== Zinc finger protein 687 (Zfp687) in Rattus norvegicus [D3ZT56] ==

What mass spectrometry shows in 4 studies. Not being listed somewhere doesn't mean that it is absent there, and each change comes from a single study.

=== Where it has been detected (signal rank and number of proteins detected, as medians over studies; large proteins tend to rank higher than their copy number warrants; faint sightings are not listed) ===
- heart primordium | #2800 of 7200 (1 study)
- primitive heart tube | #3200 of 7100 (1 study)
- R28 cells | #2800 of 4200 (1 study)
- Sertoli cells | #3100 of 4400 (1 study)
- INS-1E cells | #5500 of 10000 (1 study)

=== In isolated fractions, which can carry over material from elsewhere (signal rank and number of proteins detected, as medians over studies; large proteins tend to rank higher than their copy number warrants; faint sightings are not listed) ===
- INS-1E cells, nucleus | #1500 of 9300 (1 study)

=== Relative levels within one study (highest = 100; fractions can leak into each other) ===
- fractions of INS-1E cells: nucleus 100, membranes 10, whole 9, cytoplasm 1

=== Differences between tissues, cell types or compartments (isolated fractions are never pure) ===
- cytoplasm vs total lysate [Rattus norvegicus INS-1E cells]: 9.5× lower (n=3)
- nucleus vs total lysate [Rattus norvegicus INS-1E cells]: 10× higher (n=3)